Title: CAP2 – Adenylyl cyclase-associated protein, Gallus gallus

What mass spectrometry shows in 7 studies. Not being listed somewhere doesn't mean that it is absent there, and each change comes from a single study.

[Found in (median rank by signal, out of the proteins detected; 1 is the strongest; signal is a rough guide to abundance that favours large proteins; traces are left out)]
skeletal muscle  rank 240 of 1000 (1 study)
breast muscle  rank 310 of 1300 (1 study)
brain  rank 810 of 6300 (1 study)
bursa of Fabricius (Gallus gallus with Reticuloendotheliosis virus)  rank 1900 of 5600 (1 study)

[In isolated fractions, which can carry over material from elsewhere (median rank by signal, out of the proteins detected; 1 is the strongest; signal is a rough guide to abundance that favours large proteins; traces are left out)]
pectoralis major muscle, sarcoplasmic reticulum  rank 280 of 1700 (1 study)

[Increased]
day 15 vs day 1 of chondrogenic culture [chondrogenic micromass cultures from chicken embryonic limb bud chondroprogenitor cells]: 2.2x (n=3)
day 6 vs day 1 of chondrogenic culture [chondrogenic micromass cultures from chicken embryonic limb bud chondroprogenitor cells]: 1.9x (n=3)

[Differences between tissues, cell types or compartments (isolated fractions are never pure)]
migrasomes (collagen) vs cell body [Gallus gallus embryo cells]: 1.5x higher (n=3)